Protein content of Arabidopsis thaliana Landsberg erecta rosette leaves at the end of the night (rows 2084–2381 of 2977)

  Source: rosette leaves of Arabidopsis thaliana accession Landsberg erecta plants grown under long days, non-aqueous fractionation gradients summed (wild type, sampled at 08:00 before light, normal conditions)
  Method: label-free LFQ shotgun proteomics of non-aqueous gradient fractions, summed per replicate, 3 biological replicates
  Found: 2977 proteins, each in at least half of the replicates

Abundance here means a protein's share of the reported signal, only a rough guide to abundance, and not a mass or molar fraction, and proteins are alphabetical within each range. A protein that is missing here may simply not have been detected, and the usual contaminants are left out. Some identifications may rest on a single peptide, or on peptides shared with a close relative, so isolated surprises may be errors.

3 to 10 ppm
  4CLL7 – 4-coumarate--CoA ligase-like 7
  ABCF3 – ABC transporter F family member 3
  ABCF4 – ABC transporter F family member 4
  ACS – Acetyl-coenzyme A synthetase, chloroplastic/glyoxysomal
  AGD14 – Probable ADP-ribosylation factor GTPase-activating protein AGD14
  AGD5 – ADP-ribosylation factor GTPase-activating protein AGD5
  AKR4C11 – Aldo-keto reductase family 4 member C11
  ALAAT2 – Alanine aminotransferase 2, mitochondrial
  ALPHAC-AD – AP-2 complex subunit alpha-2
  ALY3 – THO complex subunit 4C
  ANN4 – Annexin D4
  APR3 – 5'-adenylylsulfate reductase 3, chloroplastic
  APS4 – ATP sulfurylase 4, chloroplastic
  ASA1 – Anthranilate synthase alpha subunit 1, chloroplastic
  ASP3 – Aspartate aminotransferase 3, chloroplastic
  At1g02150 – Pentatricopeptide repeat-containing protein At1g02150
  AT1G03220.1 – Eukaryotic aspartyl protease family protein
  At1g03900 – Uncharacterized protein At1g03900
  At1g04040 – HAD superfamily, subfamily IIIB acid phosphatase
  At1g04170 – eukaryotic translation initiation factor 2 gamma subunit
  At1g04190 – Tetratricopeptide repeat (TPR)-like superfamily protein
  At1g07660 – Histone H4
  At1g07750 – RmlC-like cupins superfamily protein
  At1g09740 – Adenine nucleotide alpha hydrolases-like superfamily protein
  At1g10580 – Transducin/WD40 repeat-like superfamily protein
  At1g15270 – Translation machinery associated TMA7
  At1g15730 – Cobalamin biosynthesis CobW-like protein
  AT1G16850.1 – unknown protein
  At1g19130 – RmlC-like jelly roll fold protein
  AT1G20225.1 – Thioredoxin superfamily protein
  At1g21670 – LOCATED IN: cell wall, plant-type cell wall
  At1g22410 – Class-II DAHP synthetase family protein
  At1g22630 – unknown protein
  At1g27170 – transmembrane receptors
  At1g30630 – Coatomer subunit epsilon-1
  At1g30910 – Molybdenum cofactor sulfurase family protein
  At1g31730 – AP-4 complex subunit epsilon
  At1g32520 – unknown protein
  At1g36730 – Probable eukaryotic translation initiation factor 5-1
  At1g43690 – ubiquitin interaction motif-containing protein
  At1g48570 – zinc finger (Ran-binding) family protein
  At1g54500 – Rubredoxin-like superfamily protein
  At1g55160 – unknown protein
  At1g65900 – unknown protein
  At1g77710 – Ubiquitin-fold modifier 1
  At2g01755 – unknown protein
  At2g04690 – Pyridoxamine 5-phosphate oxidase family protein
  At2g20360 – NADH dehydrogenase [ubiquinone] 1 alpha subcomplex subunit 9, mitochondrial
  At2g21960 – unknown protein
  At2g25280 – Protein MEMO1
  At2g25950 – Protein of unknown function (DUF1000)
  At2g28790 – Pathogenesis-related thaumatin superfamily protein
  At2g30930 – unknown protein
  At2g34160 – Uncharacterized protein At2g34160
  At2g36580 – Pyruvate kinase family protein
  At2g43180 – Phosphoenolpyruvate carboxylase family protein
  At2g45060 – Alanine-tRNA ligase
  At3g01520 – Universal stress protein A-like protein
  At3g01920 – DHBP synthase RibB-like alpha/beta domain
  At3g03920 – Putative H/ACA ribonucleoprotein complex subunit 1-like protein 1
  At3g05070 – At3g05070
  At3g07320 – O-Glycosyl hydrolases family 17 protein
  At3g08943 – ARM repeat superfamily protein
  AT3G09980.1 – Family of unknown function (DUF662)
  At3g10130 – Heme-binding-like protein At3g10130, chloroplastic
  At3g15610 – Transducin/WD40 repeat-like superfamily protein
  At3g16530 – Lectin-like protein At3g16530
  At3g17770 – Dihydroxyacetone kinase
  AT3G18035.1 – winged-helix DNA-binding transcription factor family protein
  At3g21360 – Clavaminate synthase-like protein At3g21360
  At3g25150 – Nuclear transport factor 2 (NTF2) family protein with RNA binding (RRM-RBD-RNP motifs) domain
  At3g28220 – TRAF-like family protein
  At3g45770 – Enoyl-[acyl-carrier-protein] reductase, mitochondrial
  At3g47000 – Glycosyl hydrolase family protein
  At3g49140 – Uncharacterized protein At3g49140
  At3g50370 – unknown protein
  At3g59780 – Rhodanese/Cell cycle control phosphatase superfamily protein
  AT3G61820.1 – Eukaryotic aspartyl protease family protein
  At3g62120 – Proline--tRNA ligase, cytoplasmic
  At3g62820 – Plant invertase/pectin methylesterase inhibitor superfamily protein
  AT3G62840.1 – Small nuclear ribonucleoprotein family protein
  At4g08240 – unknown protein
  At4g10100 – Molybdopterin synthase sulfur carrier subunit
  AT4G10750.1 – Phosphoenolpyruvate carboxylase family protein
  At4g15930 – Dynein light chain type 1 family protein
  AT4G16060.1 – unknown protein
  At4g23620 – Ribosomal protein L25/Gln-tRNA synthetase, anti-codon-binding domain
  At4g24780 – Probable pectate lyase 18
  At4g26650 – RNA-binding (RRM/RBD/RNP motifs) family protein
  At4g33760 – Aspartate--tRNA ligase, chloroplastic/mitochondrial
  At4g38550 – Arabidopsis phospholipase-like protein (PEARLI 4) family
  AT4G38810.2 – Calcium-binding EF-hand family protein
  AT5G02710.1 – unknown protein
  At5g04710 – Zn-dependent exopeptidases superfamily protein
  At5g05960 – Bifunctional inhibitor/lipid-transfer protein/seed storage 2S albumin superfamily protein
  At5g08650 – Translation factor GUF1 homolog, chloroplastic
  At5g11500 – unknown protein
  AT5G11720.1 – Glycosyl hydrolases family 31 protein
  At5g12110 – Elongation factor 1-beta 1
  AT5G15802.1 – unknown protein
  AT5G17170.2 – rubredoxin family protein
  At5g20200 – nucleoporin-related
  At5g21060 – Glyceraldehyde-3-phosphate dehydrogenase-like family protein
  At5g38890 – Nucleic acid-binding, OB-fold-like protein
  At5g39590 – TLD-domain containing nucleolar protein
  At5g42220 – Ubiquitin-like superfamily protein
  At5g42850 – Thioredoxin-like protein Clot
  At5g44500 – Small nuclear ribonucleoprotein family protein
  At5g46420 – 16S rRNA processing protein RimM family
  At5g48960 – HAD-superfamily hydrolase, subfamily IG, 5-nucleotidase
  At5g50100 – Uncharacterized protein At5g50100, chloroplastic
  At5g51840 – unknown protein
  At5g55860 – WEB family protein At5g55860
  At5g57330 – Galactose mutarotase-like superfamily protein
  At5g58490 – NAD(P)-binding Rossmann-fold superfamily protein
  At5g61820 – FUNCTIONS IN: molecular_function unknown
  At5g63180 – Probable pectate lyase 22
  At5g64430 – Octicosapeptide/Phox/Bem1p family protein
  At5g64480 – unknown protein
  ATJ2 – Chaperone protein dnaJ 2
  AXS1 – UDP-D-apiose/UDP-D-xylose synthase 1
  BCCP2 – Biotin carboxyl carrier protein of acetyl-CoA carboxylase 2, chloroplastic
  BCE2 – Lipoamide acyltransferase component of branched-chain alpha-keto acid dehydrogenase complex, mitochondrial
  BETAB-AD – Beta-adaptin-like protein B
  BHLH128 – Transcription factor bHLH128
  BSL2 – Serine/threonine-protein phosphatase BSL2
  BXL5 – Probable beta-D-xylosidase 5
  CAND1 – Cullin-associated NEDD8-dissociated protein 1
  CDA1 – Cytidine deaminase 1
  CFIS2 – Pre-mRNA cleavage factor Im 25 kDa subunit 2
  CHC2 – Clathrin heavy chain 2
  CHI – Endochitinase CHI
  CHI1 – Chalcone--flavanone isomerase 1
  CID3 – Polyadenylate-binding protein-interacting protein 3
  CLB – Calcium-dependent lipid-binding protein
  CNX3 – Cyclic pyranopterin monophosphate synthase, mitochondrial
  CRK10 – Cysteine-rich receptor-like protein kinase 10
  CRWN4 – Protein CROWDED NUCLEI 4
  CSN5A – COP9 signalosome complex subunit 5a
  CuAOalpha2 – Amine oxidase [copper-containing] alpha 2, peroxisomal
  CUTA – Protein CutA, chloroplastic
  CXE8 – Probable carboxylesterase 8
  CYP18-2 – Peptidyl-prolyl cis-trans isomerase CYP18-2
  CYP22 – Peptidyl-prolyl cis-trans isomerase CYP22
  CYTB5-D – Cytochrome B5 isoform D
  DHNAT1 – 1,4-dihydroxy-2-naphthoyl-CoA thioesterase 1
  DLD – D-lactate dehydrogenase [cytochrome], mitochondrial
  EIF4B1 – Eukaryotic translation initiation factor 4B1
  EIF4E1 – Eukaryotic translation initiation factor 4E-1
  ELF5A-3 – Eukaryotic translation initiation factor 5A-3
  EMB2369 – Leucine--tRNA ligase, chloroplastic/mitochondrial
  ENODL14 – Early nodulin-like protein 14
  ETFB – Electron transfer flavoprotein subunit beta, mitochondrial
  EXO – Protein EXORDIUM
  EXPA8 – Expansin-A8
  F3H – Naringenin,2-oxoglutarate 3-dioxygenase
  FHY1 – Flavin mononucleotide hydrolase 1, chloroplatic
  FIP37 – FKBP12-interacting protein of 37 kDa
  FTCD-L – Formiminotransferase cyclodeaminase-like protein
  GC5 – Golgin candidate 5
  GDPDL3 – Glycerophosphodiester phosphodiesterase GDPDL3
  GEM – GLABRA2 expression modulator
  GER1 – GDP-L-fucose synthase 1
  GK3 – Guanylate kinase 3, chloroplastic
  GLL23 – Inactive GDSL esterase/lipase-like protein 23
  GLU2 – Ferredoxin-dependent glutamate synthase 2, chloroplastic
  GPX8 – Probable glutathione peroxidase 8
  GRIP – Protein GRIP
  GSH2 – Glutathione synthetase, chloroplastic
  GSTU13 – Glutathione S-transferase U13
  GYRBM – DNA gyrase subunit B, mitochondrial
  HIT4 – Protein HEAT INTOLERANT 4
  HLB1 – Protein HLB1
  HMGB4 – High mobility group B protein 4
  HOZ – Non-canonical heme oxygenase HOZ, chloroplastic
  HP30-2 – Chloroplastic import inner membrane translocase subunit HP30-2
  HSP70-4 – Heat shock 70 kDa protein 4
  IMPA1 – Importin subunit alpha-1
  IVD – Isovaleryl-CoA dehydrogenase, mitochondrial
  JAC1 – J domain-containing protein required for chloroplast accumulation response 1
  JAL34 – Jacalin-related lectin 34
  KLCR1 – Protein KINESIN LIGHT CHAIN-RELATED 1
  LCAT1 – Lecithin-cholesterol acyltransferase-like 1
  LEA14 – Probable desiccation-related protein LEA14
  LIL3.1 – Light-harvesting complex-like protein 3 isotype 1, chloroplastic
  LPR2 – Multicopper oxidase LPR2
  LSM4 – Sm-like protein LSM4
  LTO1 – Thiol-disulfide oxidoreductase LTO1
  MAP2B – Methionine aminopeptidase 2B
  MBP1 – Myrosinase-binding protein 1
  MDH2 – Malate dehydrogenase 2, cytoplasmic
  MFP2 – Peroxisomal fatty acid beta-oxidation multifunctional protein MFP2
  Mge1 – GrpE protein homolog 1, mitochondrial
  MPT3 – Mitochondrial phosphate carrier protein 3, mitochondrial
  MSI1 – Histone-binding protein MSI1
  NAP1;3 – Nucleosome assembly protein 1;3
  NAS4 – Probable nicotianamine synthase 4
  NBP35 – Cytosolic Fe-S cluster assembly factor NBP35
  NHL3 – NDR1/HIN1-like protein 3
  NIA2 – Nitrate reductase [NADH] 2
  NIFU3 – NifU-like protein 3, chloroplastic
  NMT1 – Glycylpeptide N-tetradecanoyltransferase 1
  NMT3 – Phosphoethanolamine N-methyltransferase 3
  NOP5-2 – Probable nucleolar protein 5-2
  NRP2 – NAP1-related protein 2
  NRPB3 – DNA-directed RNA polymerases II, IV and V subunit 3
  NUP62 – Nuclear pore complex protein NUP62
  NUP93A – Nuclear pore complex protein NUP93A
  ORP3B – Oxysterol-binding protein-related protein 3B
  P58IPK – DnaJ protein P58IPK homolog
  PAL1 – Phenylalanine ammonia-lyase 1
  PCO3 – Plant cysteine oxidase 3
  PDIL1-6 – Protein disulfide isomerase-like 1-6
  PER21 – Peroxidase 21
  PER33 – Peroxidase 33
  PER47 – Peroxidase 47
  PGLP2 – Phosphoglycolate phosphatase 2
  PH1 – Pleckstrin homology domain-containing protein 1
  PKP3 – Plastidial pyruvate kinase 3, chloroplastic
  PLSP1 – Chloroplast processing peptidase
  PME12 – Probable pectinesterase/pectinesterase inhibitor 12
  PP16-2 – 16 kDa phloem protein 2
  PP2AA2 – Serine/threonine-protein phosphatase 2A 65 kDa regulatory subunit A beta isoform
  PRS4 – Ribose-phosphate pyrophosphokinase 4
  psbF – Cytochrome b559 subunit beta
  PSL5 – Probable glucan 1,3-alpha-glucosidase
  PTEN2A – Phosphatidylinositol 3,4,5-trisphosphate 3-phosphatase and protein-tyrosine-phosphatase PTEN2A
  PU1 – Pullulanase 1, chloroplastic
  PUR2 – Phosphoribosylamine--glycine ligase, chloroplastic
  PUX4 – Plant UBX domain-containing protein 4
  PUX5 – Plant UBX domain-containing protein 5
  PVA42 – Vesicle-associated protein 4-2
  QCR9 – Cytochrome b-c1 complex subunit 9, mitochondrial
  RABA1C – Ras-related protein RABA1c
  RABA4B – Ras-related protein RABA4b
  RAF24 – RAF-like serine/threonine-protein kinase 24
  RBP45A – Polyadenylate-binding protein RBP45A
  RBP47B' – Polyadenylate-binding protein RBP47B'
  RFNR2 – Ferredoxin--NADP reductase, root isozyme 2, chloroplastic
  RH26 – DEAD-box ATP-dependent RNA helicase 26
  RH47 – DEAD-box ATP-dependent RNA helicase 47, mitochondrial
  RH6 – DEAD-box ATP-dependent RNA helicase 6
  RHIP1 – RGS1-HXK1-interacting protein 1
  RICE1 – Protein RISC-INTERACTING CLEARING 3'-5' EXORIBONUCLEASE 1
  RPA3B – Replication protein A 14 kDa subunit B
  RPL14A – Large ribosomal subunit protein eL14z
  RPL19B – Large ribosomal subunit protein eL19z
  RPL30B – Large ribosomal subunit protein eL30y
  rpl33 – Large ribosomal subunit protein bL33c
  RPN6 – 26S proteasome non-ATPase regulatory subunit 11 homolog
  RPP3A – Large ribosomal subunit protein P3z
  RPS10C – Small ribosomal subunit protein eS10x
  RPS24A – Small ribosomal subunit protein eS24z
  RPS3C – Small ribosomal subunit protein uS3x
  RRP41 – Exosome complex component RRP41 homolog
  SAR1A – Small COPII coat GTPase SAR1A
  SDR1 – (+)-neomenthol dehydrogenase
  SH3P2 – SH3 domain-containing protein 2
  SLY1 – SEC1 family transport protein SLY1
  SNAP33 – SNAP25 homologous protein SNAP33
  SNAT2 – GCN5-related N-acetyltransferase 1, chloroplastic
  SNX2A – Sorting nexin 2A
  SOT11 – Cytosolic sulfotransferase 11
  SPPA – Serine protease SPPA, chloroplastic
  SRP-54C – Signal recognition particle subunit SRP54 3
  SS3 – Starch synthase 3, chloroplastic/amyloplastic
  STA1 – Protein STABILIZED1
  STR11 – Rhodanese-like domain-containing protein 11, chloroplastic
  SYP121 – Syntaxin-121
  SYT1 – Synaptotagmin-1
  TAF15B – Transcription initiation factor TFIID subunit 15b
  TIR – Toll/interleukin-1 receptor-like protein
  TOL2 – TOM1-like protein 2
  U2AF65A – Splicing factor U2af large subunit A
  UCRQ-2 – Cytochrome b-c1 complex subunit 8-2, mitochondrial
  UEV1A – Ubiquitin-conjugating enzyme E2 variant 1A
  UGT74B1 – UDP-glycosyltransferase 74B1
  VHA-d2 – V-type proton ATPase subunit d2
  VIP1 – Inositol hexakisphosphate and diphosphoinositol-pentakisphosphate kinase VIP1
  VIP3 – WD repeat-containing protein VIP3
  VPS32.1 – Vacuolar protein sorting-associated protein 32 homolog 1
  VSP1 – Vegetative storage protein 1
  WHY1 – Single-stranded DNA-binding protein WHY1, chloroplastic
  ZEP – Zeaxanthin epoxidase, chloroplastic

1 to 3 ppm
  AARE – Acylamino-acid-releasing enzyme
  AT1G19140.1 – FUNCTIONS IN: molecular_function unknown
  At1g49740 – PLC-like phosphodiesterases superfamily protein
  At1g55265 – Protein of unknown function, DUF538
  At3g60450 – Phosphoglycerate mutase family protein
  At5g35970 – P-loop containing nucleoside triphosphate hydrolases superfamily protein
  At5g44320 – Eukaryotic translation initiation factor 3 subunit 7 (eIF-3)
  CAR7 – Protein C2-DOMAIN ABA-RELATED 7
  CRR6 – Protein CHLORORESPIRATORY REDUCTION 6, chloroplastic
  RPL7D – Large ribosomal subunit protein uL30w
  SBT1.2 – Subtilisin-like protease SBT1.2
  SDP6 – Glycerol-3-phosphate dehydrogenase SDP6, mitochondrial
  TFCB – Tubulin-folding cofactor B
  WDL5 – Protein WVD2-like 5